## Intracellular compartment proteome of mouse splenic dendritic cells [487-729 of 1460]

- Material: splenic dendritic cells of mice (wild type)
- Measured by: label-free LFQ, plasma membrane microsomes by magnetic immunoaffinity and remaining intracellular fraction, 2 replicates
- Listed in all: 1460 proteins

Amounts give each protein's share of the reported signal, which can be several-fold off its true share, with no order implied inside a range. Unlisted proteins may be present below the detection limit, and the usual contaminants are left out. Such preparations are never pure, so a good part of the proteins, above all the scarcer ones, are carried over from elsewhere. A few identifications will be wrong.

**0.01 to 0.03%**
symbol,protein_id,protein
Acot9/Acot10,Q9R0X4,"Acyl-coenzyme A thioesterase 9, mitochondrial"
Adpgk,Q8VDL4,ADP-dependent glucokinase
Aimp1,P31230,Aminoacyl tRNA synthase complex-interacting multifunctional protein 1
Aimp2,Q8R010,Aminoacyl tRNA synthase complex-interacting multifunctional protein 2
Ak3,Q9WTP7,"GTP:AMP phosphotransferase AK3, mitochondrial"
Alb,P07724,Albumin
Aldh18a1,Q9Z110,Delta-1-pyrroline-5-carboxylate synthase
Aldh1b1,Q9CZS1,"Aldehyde dehydrogenase X, mitochondrial"
Anxa2,P07356,Annexin A2
Ap1b1,O35643,AP-1 complex subunit beta-1
Ap1g1,P22892,AP-1 complex subunit gamma-1
Ap2a1,P17426,AP-2 complex subunit alpha-1
Ap2m1,P84091,AP-2 complex subunit mu
Apmap,Q9D7N9,Adipocyte plasma membrane-associated protein
Apool,Q78IK4,MICOS complex subunit Mic27
Arf3/Arf1/Arf2,P61205,ADP-ribosylation factor 3
Arf5,P84084,ADP-ribosylation factor 5
Arhgdia,Q99PT1,Rho GDP-dissociation inhibitor 1
Arl8b,Q9CQW2,ADP-ribosylation factor-like protein 8B
Arpc3,Q9JM76,Actin-related protein 2/3 complex subunit 3
Arpc5,Q9CPW4,Actin-related protein 2/3 complex subunit 5
Atad3a,Q925I1,ATPase family AAA domain-containing protein 3A
Atp13a1,Q9EPE9,Endoplasmic reticulum transmembrane helix translocase
Atp1a3,Q6PIC6,Sodium/potassium-transporting ATPase subunit alpha-3
Atp6v0d1,P51863,V-type proton ATPase subunit d 1
B2m,P01887,Beta-2-microglobulin
Bak1,O08734,Bcl-2 homologous antagonist/killer
Banf1,O54962,Barrier-to-autointegration factor
Bri3bp,Q8BXV2,BRI3-binding protein
Calu,O35887,Calumenin
Cap1,P40124,Adenylyl cyclase-associated protein 1
Cd47,Q61735,Leukocyte surface antigen CD47
Cd48,P18181,CD48 antigen
Cdipt,Q8VDP6,CDP-diacylglycerol--inositol 3-phosphatidyltransferase
Chchd2,Q9D1L0,Coiled-coil-helix-coiled-coil-helix domain-containing protein 2
Chchd3,Q9CRB9,MICOS complex subunit Mic19
Chil3,O35744,Chitinase-like protein 3
Cisd1,Q91WS0,CDGSH iron-sulfur domain-containing protein 1
Clint1,Q99KN9,Clathrin interactor 1
Clpp,O88696,"ATP-dependent Clp protease proteolytic subunit, mitochondrial"
Clta,O08585,Clathrin light chain A
Cnpy2,Q9QXT0,Protein canopy homolog 2
Colgalt1,Q8K297,Procollagen galactosyltransferase 1
Copb1,Q9JIF7,Coatomer subunit beta
Copb2,O55029,Coatomer subunit beta'
Coro1c,Q9WUM4,Coronin-1C
Cpt1a,P97742,"Carnitine O-palmitoyltransferase 1, liver isoform"
Ctsg,P28293,Cathepsin G
Cybb,Q61093,NADPH oxidase 2
Cybc1,Q3TYS2,Cytochrome b-245 chaperone 1
Cyc1,Q9D0M3,"Cytochrome c1, heme protein, mitochondrial"
Ddx17,Q501J6,Probable ATP-dependent RNA helicase DDX17
Ddx21,Q9JIK5,Nucleolar RNA helicase 2
Decr1,Q9CQ62,"2,4-dienoyl-CoA reductase [(3E)-enoyl-CoA-producing], mitochondrial"
Dhrs4,Q99LB2,Dehydrogenase/reductase SDR family member 4
Dock5,B2RY04,Dedicator of cytokinesis protein 5
Dpy19l1,A6X919,Protein C-mannosyl-transferase DPY19L1
Dync1i2,O88487,Cytoplasmic dynein 1 intermediate chain 2
Ear2,P97425,Eosinophil cationic protein 2
Ech1,O35459,"Delta(3,5)-Delta(2,4)-dienoyl-CoA isomerase, mitochondrial"
Eci2,Q9WUR2,Enoyl-CoA delta isomerase 2
Eef1d,P57776,Elongation factor 1-delta
Eef2,P58252,Elongation factor 2
Eif2s1,Q6ZWX6,Eukaryotic translation initiation factor 2 subunit 1
Eif2s2,Q99L45,Eukaryotic translation initiation factor 2 subunit 2
Eif2s3x/Eif2s3y,Q9Z0N1,"Eukaryotic translation initiation factor 2 subunit 3, X-linked"
Eif3a,P23116,Eukaryotic translation initiation factor 3 subunit A
Eif3c,Q8R1B4,Eukaryotic translation initiation factor 3 subunit C
Eif4a1/Eif4a2,P60843,Eukaryotic initiation factor 4A-I
Eif4a3,Q91VC3,Eukaryotic initiation factor 4A-III
Elavl1,P70372,ELAV-like protein 1
Emc1,Q8C7X2,ER membrane protein complex subunit 1
Emc2,Q9CRD2,ER membrane protein complex subunit 2
Endod1,Q8C522,Endonuclease domain-containing 1 protein
Ero1a,Q8R180,ERO1-like protein alpha
Esyt2,Q3TZZ7,Extended synaptotagmin-2
Etfdh,Q921G7,"Electron transfer flavoprotein-ubiquinone oxidoreductase, mitochondrial"
Ethe1,Q9DCM0,"Persulfide dioxygenase ETHE1, mitochondrial"
Evi2b,Q8VD58,Protein EVI2B
Faf2,Q3TDN2,FAS-associated factor 2
FAM120A,Q6A0A9,Constitutive coactivator of PPAR-gamma-like protein 1
Fermt3,Q8K1B8,Fermitin family homolog 3
Fgr,P14234,Tyrosine-protein kinase Fgr
Fkbp8,O35465,Peptidyl-prolyl cis-trans isomerase FKBP8
Flii,Q9JJ28,Protein flightless-1 homolog
Flna,Q8BTM8,Filamin-A
Fmnl2,A2APV2,Formin-like protein 2
Gatd3,Q9D172,"Glutamine amidotransferase-like class 1 domain-containing protein 3, mitochondrial"
Gdi2,Q61598,Rab GDP dissociation inhibitor beta
Glb1,P23780,Beta-galactosidase
Grpel1,Q99LP6,"GrpE protein homolog 1, mitochondrial"
Hibadh,Q99L13,"3-hydroxyisobutyrate dehydrogenase, mitochondrial"
Hk2,O08528,Hexokinase-2
Hmgcl,P38060,"Hydroxymethylglutaryl-CoA lyase, mitochondrial"
Hnrnpa0,Q9CX86,Heterogeneous nuclear ribonucleoprotein A0
Hnrnpa1,P49312,Heterogeneous nuclear ribonucleoprotein A1
Hnrnpf,Q9Z2X1,Heterogeneous nuclear ribonucleoprotein F
Hnrnpul1,Q8VDM6,Heterogeneous nuclear ribonucleoprotein U-like protein 1
Hp1bp3,Q3TEA8,Heterochromatin protein 1-binding protein 3
Hsdl2,Q2TPA8,Hydroxysteroid dehydrogenase-like protein 2
Hsp90aa1,P07901,Heat shock protein HSP 90-alpha
Iars2,Q8BIJ6,"Isoleucine--tRNA ligase, mitochondrial"
Idh3g,P70404,"Isocitrate dehydrogenase [NAD] subunit gamma 1, mitochondrial"
Ifitm3,Q9CQW9,Interferon-induced transmembrane protein 3
Irag2,Q60664,"Inositol 1,4,5-triphosphate receptor associated 2"
Itgam,P05555,Integrin alpha-M
Kpnb1,P70168,Importin subunit beta-1
Lamtor1,Q9CQ22,Ragulator complex protein LAMTOR1
Lamtor2,Q9JHS3,Ragulator complex protein LAMTOR2
Lap3,Q9CPY7,Cytosol aminopeptidase
Lbr,Q3U9G9,Delta(14)-sterol reductase LBR
Letm1,Q9Z2I0,Mitochondrial proton/calcium exchanger protein
Lman1,Q9D0F3,Protein ERGIC-53
Lonp1,Q8CGK3,"Lon protease homolog, mitochondrial"
Ly75,Q60767,Lymphocyte antigen 75
Mars1,Q68FL6,"Methionine--tRNA ligase, cytoplasmic"
Matr3,Q8K310,Matrin-3
Mia2,Q91ZV0,Melanoma inhibitory activity protein 2
Mia3,Q8BI84,Transport and Golgi organization protein 1 homolog
Mospd2,Q9CWP6,Motile sperm domain-containing protein 2
Mpc2,Q9D023,Mitochondrial pyruvate carrier 2
Mthfd2,P18155,"Bifunctional methylenetetrahydrofolate dehydrogenase/cyclohydrolase, mitochondrial"
Myadm,O35682,Myeloid-associated differentiation marker
Mybbp1a,Q7TPV4,Myb-binding protein 1A
Napsa,O09043,Napsin-A
Ncln,Q8VCM8,BOS complex subunit NCLN
Ndufa12,Q7TMF3,NADH dehydrogenase [ubiquinone] 1 alpha subcomplex subunit 12
Ndufa8,Q9DCJ5,NADH dehydrogenase [ubiquinone] 1 alpha subcomplex subunit 8
Ndufab1,Q9CR21,"Acyl carrier protein, mitochondrial"
Ndufb11,O09111,"NADH dehydrogenase [ubiquinone] 1 beta subcomplex subunit 11, mitochondrial"
Ndufb3,Q9CQZ6,NADH dehydrogenase [ubiquinone] 1 beta subcomplex subunit 3
Ndufb5,Q9CQH3,"NADH dehydrogenase [ubiquinone] 1 beta subcomplex subunit 5, mitochondrial"
Ndufb7,Q9CR61,NADH dehydrogenase [ubiquinone] 1 beta subcomplex subunit 7
Ndufb8,Q9D6J5,"NADH dehydrogenase [ubiquinone] 1 beta subcomplex subunit 8, mitochondrial"
Ndufs4,Q9CXZ1,"NADH dehydrogenase [ubiquinone] iron-sulfur protein 4, mitochondrial"
Ndufs5,Q99LY9,NADH dehydrogenase [ubiquinone] iron-sulfur protein 5
Ndufs8,Q8K3J1,"NADH dehydrogenase [ubiquinone] iron-sulfur protein 8, mitochondrial"
Ndufv2,Q9D6J6,"NADH dehydrogenase [ubiquinone] flavoprotein 2, mitochondrial"
Nfu1,Q9QZ23,"NFU1 iron-sulfur cluster scaffold homolog, mitochondrial"
Niban1,Q3UW53,Protein Niban 1
Nipsnap3b,Q9CQE1,Protein NipSnap homolog 3B
Nomo1,Q6GQT9,BOS complex subunit NOMO1
Npc2,Q9Z0J0,NPC intracellular cholesterol transporter 2
Nucb2,P81117,Nucleobindin-2
Opa1,P58281,"Dynamin-like GTPase OPA1, mitochondrial"
Palm,Q9Z0P4,Paralemmin-1
Parp1,P11103,Poly [ADP-ribose] polymerase 1
Pcbp2/Pcbp3,Q61990,Poly(rC)-binding protein 2
Pcca,Q91ZA3,"Propionyl-CoA carboxylase alpha chain, mitochondrial"
Pck2,Q8BH04,"Phosphoenolpyruvate carboxykinase [GTP], mitochondrial"
Pdhx,Q8BKZ9,"Pyruvate dehydrogenase protein X component, mitochondrial"
Pfn1,P62962,Profilin-1
Pgrmc2,Q80UU9,Membrane-associated progesterone receptor component 2
Pi4k2a,Q2TBE6,Phosphatidylinositol 4-kinase type 2-alpha
Pkm,P52480,Pyruvate kinase PKM
Plxnb2,B2RXS4,Plexin-B2
Pmpca,Q9DC61,Mitochondrial-processing peptidase subunit alpha
Por,P37040,NADPH--cytochrome P450 reductase
Ppa2,Q91VM9,"Inorganic pyrophosphatase 2, mitochondrial"
Ppp2r1a,Q76MZ3,Serine/threonine-protein phosphatase 2A 65 kDa regulatory subunit A alpha isoform
Prcp,Q7TMR0,Lysosomal Pro-X carboxypeptidase
Preb,Q9WUQ2,Guanine nucleotide-exchange factor SEC12
Prpsap2,Q8R574,Phosphoribosyl pyrophosphate synthase-associated protein 2
Psma1,Q9R1P4,Proteasome subunit alpha type-1
Psma2,P49722,Proteasome subunit alpha type-2
Psmb1,O09061,Proteasome subunit beta type-1
Psmb3,Q9R1P1,Proteasome subunit beta type-3
Psmb4,P99026,Proteasome subunit beta type-4
Psmc1,P62192,26S proteasome regulatory subunit 4
Psmc3,O88685,26S proteasome regulatory subunit 6A
Psmc4,P54775,26S proteasome regulatory subunit 6B
Psmc5,P62196,26S proteasome regulatory subunit 8
Psmc6,P62334,26S proteasome regulatory subunit 10B
Psmd1,Q3TXS7,26S proteasome non-ATPase regulatory subunit 1
Psmd11,Q8BG32,26S proteasome non-ATPase regulatory subunit 11
Psmd14,O35593,26S proteasome non-ATPase regulatory subunit 14
Psmd2,Q8VDM4,26S proteasome non-ATPase regulatory subunit 2
Ptbp1,P17225,Polypyrimidine tract-binding protein 1
Ptgr3,Q8BGC4,Prostaglandin reductase-3
Rab21,P35282,Ras-related protein Rab-21
Rab4b,Q91ZR1,Ras-related protein Rab-4B
Rab8b,P61028,Ras-related protein Rab-8B
Rac2,Q05144,Ras-related C3 botulinum toxin substrate 2
Ralb,Q9JIW9,Ras-related protein Ral-B
Ran/Rasl2-9,P62827,GTP-binding nuclear protein Ran
Rbbp4,Q60972,Histone-binding protein RBBP4
Rbmxl1,Q91VM5,"RNA binding motif protein, X-linked-like-1"
Rer1,Q9CQU3,Protein RER1
Rpl34,Q9D1R9,Large ribosomal subunit protein eL34
Rpl37a,P61514,Large ribosomal subunit protein eL43
Rps27,Q6ZWU9,Small ribosomal subunit protein eS27
Rpsa,P14206,Small ribosomal subunit protein uS2
Rufy1,Q8BIJ7,RUN and FYVE domain-containing protein 1
Ruvbl1,P60122,RuvB-like 1
Scamp3,O35609,Secretory carrier-associated membrane protein 3
Scfd1,Q8BRF7,Sec1 family domain-containing protein 1
Sdf2l1,Q9ESP1,Stromal cell-derived factor 2-like protein 1
Sec11a,Q9R0P6,Signal peptidase complex catalytic subunit SEC11A
Sec31b,Q3TZ89,Protein transport protein Sec31B
Sec63,Q8VHE0,Translocation protein SEC63 homolog
Selenof,Q9ERR7,Selenoprotein F
Slc25a10,Q9QZD8,Mitochondrial dicarboxylate carrier
Slc25a24,Q8BMD8,Mitochondrial adenyl nucleotide antiporter SLC25A24
Snd1,Q78PY7,Staphylococcal nuclease domain-containing protein 1
Snrpd2,P62317,Small nuclear ribonucleoprotein Sm D2
Snrpd3,P62320,Small nuclear ribonucleoprotein Sm D3
Snrpe,P62305,Small nuclear ribonucleoprotein E
Sod2,P09671,"Superoxide dismutase [Mn], mitochondrial"
Spcs1,Q9D958,Signal peptidase complex subunit 1
Spcs2,Q9CYN2,Signal peptidase complex subunit 2
Spcs3,Q6ZWQ7,Signal peptidase complex subunit 3
Srsf1,Q6PDM2,Serine/arginine-rich splicing factor 1
Srsf6,Q3TWW8,Serine/arginine-rich splicing factor 6
Ssb,P32067,Lupus La protein homolog
Stom,P54116,Stomatin
Stt3b,Q3TDQ1,Dolichyl-diphosphooligosaccharide--protein glycosyltransferase subunit STT3B
Stx12,Q9ER00,Syntaxin-12
Tardbp,Q921F2,TAR DNA-binding protein 43
Timm44,O35857,Mitochondrial import inner membrane translocase subunit TIM44
Tlr9,Q9EQU3,Toll-like receptor 9
Tm9sf3,Q9ET30,Transmembrane 9 superfamily member 3
Tm9sf4,Q8BH24,Transmembrane 9 superfamily member 4
Tmed2,Q9R0Q3,Transmembrane emp24 domain-containing protein 2
Tmed9,Q99KF1,Transmembrane emp24 domain-containing protein 9
Tmem43,Q9DBS1,Transmembrane protein 43
Tmod3,Q9JHJ0,Tropomodulin-3
Tmx1,Q8VBT0,Thioredoxin-related transmembrane protein 1
Tomm22,Q9CPQ3,Mitochondrial import receptor subunit TOM22 homolog
Tomm40,Q9QYA2,Mitochondrial import receptor subunit TOM40 homolog
Tor1aip1,Q921T2,Torsin-1A-interacting protein 1
Tpd52l2,Q9CYZ2,Tumor protein D54
Tram1,Q91V04,Translocating chain-associated membrane protein 1
Trex1,Q91XB0,Three-prime repair exonuclease 1
Tubb4b/Tubb4a,P68372,Tubulin beta-4B chain
U2af2,P26369,Splicing factor U2AF 65 kDa subunit
Ufl1,Q8CCJ3,E3 UFM1-protein ligase 1
Ugt1a7,Q6ZQM8,UDP-glucuronosyltransferase 1A7
Uqcr10,Q8R1I1,Cytochrome b-c1 complex subunit 9
Uqcrb,Q9D855,Cytochrome b-c1 complex subunit 7
Vars1,Q9Z1Q9,Valine--tRNA ligase
Vrk1,Q80X41,Serine/threonine-protein kinase VRK1
Ywhae,P62259,14-3-3 protein epsilon
Zmpste24,Q80W54,CAAX prenyl protease 1 homolog